Bos taurus GPX7 (Glutathione peroxidase 7) [A6QLY2]

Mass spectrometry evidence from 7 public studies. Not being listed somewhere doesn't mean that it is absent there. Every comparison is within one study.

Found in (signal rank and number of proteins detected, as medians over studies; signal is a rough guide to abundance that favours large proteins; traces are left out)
• myoblasts | no. 1000 of 4800 (1 study)
• testis | no. 1100 of 4400 (1 study)
• cumulus cells | no. 800 of 2100 (1 study)
• granulosa cells | no. 1500 of 4100 (1 study)
• MDBK cells (Bos taurus with Caprine alphaherpesvirus 1) | no. 1800 of 3100 (1 study)
• MDBK cells | no. 1900 of 3100 (1 study)
• anterior pituitary | no. 2300 of 3800 (1 study)

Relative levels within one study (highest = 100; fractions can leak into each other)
• ovarian cortex decellularized extracellular matrix 100, endometrium decellularized extracellular matrix 100, ovarian medulla decellularized extracellular matrix 94, oviduct decellularized extracellular matrix 35

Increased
• primary bovine myoblast lines derived from skeletal muscle and expanded in culture | conventional differentiation medium vs undifferentiated myoblasts in myoblast medium | 2x (n=2)

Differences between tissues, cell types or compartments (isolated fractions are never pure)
• Bos taurus decellularized extracellular matrix | endometrium vs oviduct | 2.7x higher (n=10)